Pseudomonas aeruginosa PA4349, Acyl-CoA dehydrogenase [Q9HW52]

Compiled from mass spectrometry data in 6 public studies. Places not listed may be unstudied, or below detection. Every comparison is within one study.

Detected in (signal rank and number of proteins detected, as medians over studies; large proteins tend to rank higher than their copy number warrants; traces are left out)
cultured cells | #1600 of 3500 (6 studies, 1200 to 2100)
cultured cells (Pseudomonas aeruginosa with Pseudomonas phage phiKZ) | #2300 of 3300 (1 study)

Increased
hydrogen peroxide (2 h) vs untreated 2 h control [Pseudomonas aeruginosa clinical isolate LESB58 grown in cation-adjusted Mueller-Hinton broth]: 2.5× (n=4)